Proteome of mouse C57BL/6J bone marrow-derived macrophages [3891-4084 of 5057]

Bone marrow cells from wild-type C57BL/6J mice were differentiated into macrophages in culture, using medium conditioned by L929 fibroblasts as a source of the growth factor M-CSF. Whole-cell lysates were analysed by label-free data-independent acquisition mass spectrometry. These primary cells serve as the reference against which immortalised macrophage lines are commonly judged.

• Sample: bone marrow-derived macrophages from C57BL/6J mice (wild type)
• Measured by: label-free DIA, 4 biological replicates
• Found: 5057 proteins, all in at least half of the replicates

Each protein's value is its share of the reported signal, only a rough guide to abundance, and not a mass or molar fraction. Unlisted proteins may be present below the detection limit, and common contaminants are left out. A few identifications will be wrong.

| symbol | protein name | share (ppm) | found in |
| --- | --- | --- | --- |
| Lacc1 | Purine nucleoside phosphorylase LACC1 | 5.5 | 2/4 |
| Eif4enif1 | Eukaryotic translation initiation factor 4E transporter | 5.5 | 4/4 |
| Bcl2l11 | Bcl-2-like protein 11 | 5.5 | 4/4 |
| Lsm2 | U6 snRNA-associated Sm-like protein LSm2 | 5.5 | 4/4 |
| Rab11fip1 | Rab11 family-interacting protein 1 | 5.5 | 3/4 |
| Dock4 | Dedicator of cytokinesis protein 4 | 5.5 | 4/4 |
| Fcgrt | IgG receptor FcRn large subunit p51 | 5.5 | 3/4 |
| Trmt6 | tRNA (adenine(58)-N(1))-methyltransferase non-catalytic subunit TRM6 | 5.5 | 4/4 |
| Mycbp2 | E3 ubiquitin-protein ligase MYCBP2 | 5.5 | 4/4 |
| Tarbp2 | RISC-loading complex subunit TARBP2 | 5.5 | 4/4 |
| Rpia | Ribose-5-phosphate isomerase | 5.5 | 4/4 |
| Dop1b | Protein DOP1B | 5.5 | 4/4 |
| H2-Aa | H-2 class II histocompatibility antigen, A-B alpha chain | 5.5 | 4/4 |
| Pkn2 | Serine/threonine-protein kinase N2 | 5.5 | 4/4 |
| Scyl3 | Protein-associating with the carboxyl-terminal domain of ezrin | 5.5 | 4/4 |
| Plxnd1 | Plexin-D1 | 5.5 | 4/4 |
| Oas1a | 2'-5'-oligoadenylate synthase 1A | 5.5 | 2/4 |
| Sdhaf2 | Succinate dehydrogenase assembly factor 2, mitochondrial | 5.5 | 4/4 |
| Xylt2 | Xylosyltransferase 2 | 5.5 | 4/4 |
| Acsf2 | Medium-chain acyl-CoA ligase ACSF2, mitochondrial | 5.4 | 2/4 |
| Exosc2 | Exosome complex component RRP4 | 5.4 | 4/4 |
| Lrrc20 | Leucine-rich repeat-containing protein 20 | 5.4 | 3/4 |
| Flvcr1 | Choline/ethanolamine transporter FLVCR1 | 5.4 | 4/4 |
| Csnk1d/Csnk1e | Casein kinase I isoform delta | 5.4 | 3/4 |
| Nfya | Nuclear transcription factor Y subunit alpha | 5.4 | 3/4 |
| Dtd2 | D-aminoacyl-tRNA deacylase 2 | 5.4 | 4/4 |
| Ypel5 | Protein yippee-like 5 | 5.4 | 3/4 |
| Ube2f | NEDD8-conjugating enzyme UBE2F | 5.4 | 2/4 |
| Sde2 | Splicing regulator SDE2 | 5.4 | 4/4 |
| Cd1d1 | Antigen-presenting glycoprotein CD1d1 | 5.4 | 2/4 |
| Trmt5 | tRNA (guanine(37)-N(1))-methyltransferase | 5.4 | 4/4 |
| Llph | Protein LLP homolog | 5.4 | 4/4 |
| Tle5 | TLE family member 5 | 5.4 | 3/4 |
| Triobp | TRIO and F-actin-binding protein | 5.4 | 4/4 |
| IntS13 | Integrator complex subunit 13 | 5.4 | 4/4 |
| Q80X32 | UPF0461 protein C5orf24 homolog | 5.4 | 4/4 |
| Tab2 | TGF-beta-activated kinase 1 and MAP3K7-binding protein 2 | 5.4 | 4/4 |
| Samd1 | Sterile alpha motif domain-containing protein 1 | 5.4 | 4/4 |
| Fut11 | GDP-fucose protein O-fucosyltransferase 4 | 5.3 | 4/4 |
| Rrp1b | Ribosomal RNA processing protein 1 homolog B | 5.3 | 4/4 |
| Ncor2 | Nuclear receptor corepressor 2 | 5.3 | 4/4 |
| Mrps9 | Small ribosomal subunit protein uS9m | 5.3 | 4/4 |
| Rps19bp1 | Active regulator of SIRT1 | 5.3 | 4/4 |
| Tma16 | Translation machinery-associated protein 16 | 5.3 | 3/4 |
| Arl1 | ADP-ribosylation factor-like protein 1 | 5.3 | 3/4 |
| Dapk3 | Death-associated protein kinase 3 | 5.3 | 4/4 |
| Limd2 | LIM domain-containing protein 2 | 5.3 | 4/4 |
| Gatc | Glutamyl-tRNA(Gln) amidotransferase subunit C, mitochondrial | 5.3 | 3/4 |
| Cpped1 | Serine/threonine-protein phosphatase CPPED1 | 5.3 | 4/4 |
| Hemk2 | Methyltransferase HEMK2 | 5.3 | 4/4 |
| Gtf2e2 | General transcription factor IIE subunit 2 | 5.3 | 4/4 |
| Tsc2 | Tuberin | 5.3 | 4/4 |
| Nop9 | Nucleolar protein 9 | 5.3 | 4/4 |
| Ncaph2 | Condensin-2 complex subunit H2 | 5.3 | 3/4 |
| Chd1 | Chromodomain-helicase-DNA-binding protein 1 | 5.3 | 4/4 |
| Ppcs | Phosphopantothenate--cysteine ligase | 5.3 | 4/4 |
| Dcun1d2 | DCN1-like protein 2 | 5.3 | 3/4 |
| Rps6ka5 | Ribosomal protein S6 kinase alpha-5 | 5.3 | 4/4 |
| Hdhd5 | Haloacid dehalogenase-like hydrolase domain-containing 5 | 5.3 | 4/4 |
| Atrx | Transcriptional regulator ATRX | 5.3 | 4/4 |
| Mgmt | Methylated-DNA--protein-cysteine methyltransferase | 5.3 | 4/4 |
| Ppp4r3b | Serine/threonine-protein phosphatase 4 regulatory subunit 3B | 5.3 | 3/4 |
| Mrpl57 | Large ribosomal subunit protein mL63 | 5.2 | 4/4 |
| Prkag1 | 5'-AMP-activated protein kinase subunit gamma-1 | 5.2 | 3/4 |
| Ptpn2 | Tyrosine-protein phosphatase non-receptor type 2 | 5.2 | 4/4 |
| Ddah2 | Putative hydrolase DDAH2 | 5.2 | 4/4 |
| Rab5if | GEL complex subunit OPTI | 5.2 | 4/4 |
| Ash2l | Set1/Ash2 histone methyltransferase complex subunit ASH2 | 5.2 | 4/4 |
| Scaf4 | SR-related and CTD-associated factor 4 | 5.2 | 3/4 |
| Nabp2 | SOSS complex subunit B1 | 5.2 | 3/4 |
| Impact | Protein IMPACT | 5.2 | 3/4 |
| Tlr8 | Toll-like receptor 8 | 5.2 | 4/4 |
| Synrg | Synergin gamma | 5.2 | 4/4 |
| Mrpl33 | Large ribosomal subunit protein bL33m | 5.2 | 3/4 |
| Mprip | Myosin phosphatase Rho-interacting protein | 5.2 | 4/4 |
| Pus1 | Pseudouridylate synthase 1 homolog | 5.2 | 4/4 |
| Ppp2r1b | Serine/threonine-protein phosphatase 2A 65 kDa regulatory subunit A beta isoform | 5.2 | 4/4 |
| Smpd1 | Sphingomyelin phosphodiesterase | 5.2 | 4/4 |
| Q91WE4 | UPF0729 protein C18orf32 homolog | 5.2 | 4/4 |
| Acacb/Acaca | Acetyl-CoA carboxylase 2 | 5.2 | 4/4 |
| Borcs5 | BLOC-1-related complex subunit 5 | 5.2 | 4/4 |
| Pag1 | Phosphoprotein associated with glycosphingolipid-enriched microdomains 1 | 5.2 | 4/4 |
| Hspa1b/Hspa1a | Heat shock 70 kDa protein 1B | 5.2 | 4/4 |
| Hvcn1 | Voltage-gated hydrogen channel 1 | 5.1 | 4/4 |
| B4galt7 | Beta-1,4-galactosyltransferase 7 | 5.1 | 4/4 |
| Setd1a | Histone-lysine N-methyltransferase SETD1A | 5.1 | 3/4 |
| Lpgat1 | Acyl-CoA:lysophosphatidylglycerol acyltransferase 1 | 5.1 | 4/4 |
| Acad11 | Acyl-CoA dehydrogenase family member 11 | 5.1 | 4/4 |
| Slmap | Sarcolemmal membrane-associated protein | 5.1 | 4/4 |
| Mmab | Corrinoid adenosyltransferase MMAB | 5.1 | 3/4 |
| Rrm2 | Ribonucleoside-diphosphate reductase subunit M2 | 5.1 | 4/4 |
| Gcc2 | GRIP and coiled-coil domain-containing protein 2 | 5.1 | 4/4 |
| Pik3c2a | Phosphatidylinositol 4-phosphate 3-kinase C2 domain-containing subunit alpha | 5.1 | 4/4 |
| Ubr5 | E3 ubiquitin-protein ligase UBR5 | 5.1 | 4/4 |
| Mff | Mitochondrial fission factor | 5.1 | 4/4 |
| Dmxl1 | DmX-like protein 1 | 5.1 | 3/4 |
| Dnttip1 | Deoxynucleotidyltransferase terminal-interacting protein 1 | 5.1 | 3/4 |
| Lrch3 | DISP complex protein LRCH3 | 5.1 | 4/4 |
| Abhd5 | 1-acylglycerol-3-phosphate O-acyltransferase ABHD5 | 5.1 | 4/4 |
| Rprd2 | Regulation of nuclear pre-mRNA domain-containing protein 2 | 5.1 | 4/4 |
| Plin2 | Perilipin-2 | 5.1 | 3/4 |
| Gtf3c1 | General transcription factor 3C polypeptide 1 | 5.1 | 4/4 |
| Yrdc | Threonylcarbamoyl-AMP synthase | 5.1 | 3/4 |
| Hkdc1 | Hexokinase HKDC1 | 5.1 | 3/4 |
| Exog | Nuclease EXOG, mitochondrial | 5.1 | 3/4 |
| Fndc3b | Fibronectin type III domain-containing protein 3B | 5.1 | 2/4 |
| Champ1 | Chromosome alignment-maintaining phosphoprotein 1 | 5 | 4/4 |
| Wdr11 | WD repeat-containing protein 11 | 5 | 3/4 |
| Qrich1 | Transcriptional regulator QRICH1 | 5 | 4/4 |
| Col18a1 | Collagen alpha-1(XVIII) chain | 5 | 3/4 |
| Gmpr | GMP reductase 1 | 5 | 3/4 |
| Phip | PH-interacting protein | 5 | 4/4 |
| Fam20c | Extracellular serine/threonine protein kinase FAM20C | 5 | 2/4 |
| Scaf1 | Splicing factor, arginine/serine-rich 19 | 5 | 4/4 |
| Lonp2 | Lon protease homolog 2, peroxisomal | 5 | 3/4 |
| Dda1 | DET1- and DDB1-associated protein 1 | 5 | 4/4 |
| Mob2 | MOB kinase activator 2 | 5 | 3/4 |
| N4bp2l1 | NEDD4-binding protein 2-like 1 | 5 | 3/4 |
| Ankle2 | Ankyrin repeat and LEM domain-containing protein 2 | 5 | 4/4 |
| Tmbim6 | Bax inhibitor 1 | 5 | 3/4 |
| Mov10 | Putative helicase MOV-10 | 5 | 4/4 |
| Ppif | Peptidyl-prolyl cis-trans isomerase F, mitochondrial | 4.9 | 3/4 |
| Nsd3 | Histone-lysine N-methyltransferase NSD3 | 4.9 | 4/4 |
| Supt7l | STAGA complex 65 subunit gamma | 4.9 | 3/4 |
| Psme4 | Proteasome activator complex subunit 4 | 4.9 | 3/4 |
| Raf1 | RAF proto-oncogene serine/threonine-protein kinase | 4.9 | 3/4 |
| Mtm1 | Myotubularin | 4.9 | 3/4 |
| Utp14a | U3 small nucleolar RNA-associated protein 14 homolog A | 4.9 | 4/4 |
| Rptor | Regulatory-associated protein of mTOR | 4.9 | 4/4 |
| Grsf1 | G-rich sequence factor 1 | 4.9 | 4/4 |
| Rrp15 | RRP15-like protein | 4.9 | 3/4 |
| Pbk | Lymphokine-activated killer T-cell-originated protein kinase | 4.9 | 3/4 |
| Znf830 | Zinc finger protein 830 | 4.9 | 4/4 |
| Usp10 | Ubiquitin carboxyl-terminal hydrolase 10 | 4.9 | 4/4 |
| Cog8 | Conserved oligomeric Golgi complex subunit 8 | 4.9 | 3/4 |
| Polr2l | DNA-directed RNA polymerases I, II, and III subunit RPABC5 | 4.9 | 4/4 |
| Notch2 | Neurogenic locus notch homolog protein 2 | 4.9 | 4/4 |
| Map3k7 | Mitogen-activated protein kinase kinase kinase 7 | 4.9 | 4/4 |
| Cyp4v2 | Cytochrome P450 4V2 | 4.9 | 3/4 |
| Slc2a6 | Solute carrier family 2, facilitated glucose transporter member 6 | 4.9 | 4/4 |
| Ddx52 | Probable ATP-dependent RNA helicase DDX52 | 4.9 | 3/4 |
| Gatb | Glutamyl-tRNA(Gln) amidotransferase subunit B, mitochondrial | 4.9 | 3/4 |
| Cstf3 | Cleavage stimulation factor subunit 3 | 4.9 | 4/4 |
| Patl1 | Protein PAT1 homolog 1 | 4.9 | 4/4 |
| Ltn1 | E3 ubiquitin-protein ligase listerin | 4.9 | 4/4 |
| Hltf | Helicase-like transcription factor | 4.8 | 3/4 |
| Akt2 | RAC-beta serine/threonine-protein kinase | 4.8 | 3/4 |
| Slc9a7 | Sodium/hydrogen exchanger 7 | 4.8 | 4/4 |
| Fblim1 | Filamin-binding LIM protein 1 | 4.8 | 4/4 |
| Ythdf1 | YTH domain-containing family protein 1 | 4.8 | 2/4 |
| Icam2 | Intercellular adhesion molecule 2 | 4.8 | 3/4 |
| Dgat1 | Diacylglycerol O-acyltransferase 1 | 4.8 | 4/4 |
| Nrbp1 | Nuclear receptor-binding protein | 4.8 | 4/4 |
| Rexo4 | RNA exonuclease 4 | 4.8 | 4/4 |
| Fnbp4 | Formin-binding protein 4 | 4.8 | 4/4 |
| Arf1 | ADP-ribosylation factor 1 | 4.8 | 4/4 |
| Wdhd1 | WD repeat and HMG-box DNA-binding protein 1 | 4.8 | 2/4 |
| Heatr6 | HEAT repeat-containing protein 6 | 4.8 | 4/4 |
| Endog | Endonuclease G, mitochondrial | 4.8 | 4/4 |
| Vps8 | Vacuolar protein sorting-associated protein 8 homolog | 4.8 | 4/4 |
| Q8C708 | Transmembrane protein C16orf54 homolog | 4.8 | 3/4 |
| Chchd6 | MICOS complex subunit Mic25 | 4.8 | 4/4 |
| Cnnm3 | Metal transporter CNNM3 | 4.8 | 4/4 |
| Spryd4 | SPRY domain-containing protein 4 | 4.8 | 3/4 |
| Chaf1a | Chromatin assembly factor 1 subunit A | 4.7 | 4/4 |
| Wac | WW domain-containing adapter protein with coiled-coil | 4.7 | 3/4 |
| Eif1ax | Eukaryotic translation initiation factor 1A, X-chromosomal | 4.7 | 4/4 |
| Gnptg | N-acetylglucosamine-1-phosphotransferase subunit gamma | 4.7 | 4/4 |
| Tbl1xr1 | F-box-like/WD repeat-containing protein TBL1XR1 | 4.7 | 4/4 |
| Wiz | Protein Wiz | 4.7 | 3/4 |
| Gxylt1 | Glucoside xylosyltransferase 1 | 4.7 | 3/4 |
| Mrpl19 | Large ribosomal subunit protein bL19m | 4.7 | 4/4 |
| Fgd4 | FYVE, RhoGEF and PH domain-containing protein 4 | 4.7 | 3/4 |
| Smcr8 | Guanine nucleotide exchange protein SMCR8 | 4.7 | 4/4 |
| Ncoa7 | Nuclear receptor coactivator 7 | 4.7 | 3/4 |
| Stx18 | Syntaxin-18 | 4.7 | 4/4 |
| Taf12 | Transcription initiation factor TFIID subunit 12 | 4.7 | 4/4 |
| Prkrip1 | PRKR-interacting protein 1 | 4.6 | 4/4 |
| Adck1 | AarF domain-containing protein kinase 1 | 4.6 | 3/4 |
| Dst | Dystonin | 4.6 | 3/4 |
| Zbtb7a | Zinc finger and BTB domain-containing protein 7A | 4.6 | 4/4 |
| Utp20 | Small subunit processome component 20 homolog | 4.6 | 3/4 |
| Isca2 | Iron-sulfur cluster assembly 2 homolog, mitochondrial | 4.6 | 3/4 |
| Taf8 | Transcription initiation factor TFIID subunit 8 | 4.6 | 2/4 |
| Actr10 | Actin-related protein 10 | 4.6 | 3/4 |
| Akap8l | A-kinase anchor protein 8-like | 4.6 | 3/4 |
| Osbpl3 | Oxysterol-binding protein-related protein 3 | 4.6 | 4/4 |
| Arrdc1 | Arrestin domain-containing protein 1 | 4.6 | 4/4 |
| Ppig | Peptidyl-prolyl cis-trans isomerase G | 4.6 | 3/4 |
| Itpr3 | Inositol 1,4,5-trisphosphate-gated calcium channel ITPR3 | 4.5 | 3/4 |
| Dhrsx | Polyprenol dehydrogenase | 4.5 | 4/4 |
| Spg11 | Spatacsin | 4.5 | 4/4 |
| Ints9 | Integrator complex subunit 9 | 4.5 | 3/4 |
| Antkmt | Adenine nucleotide translocase lysine N-methyltransferase | 4.5 | 4/4 |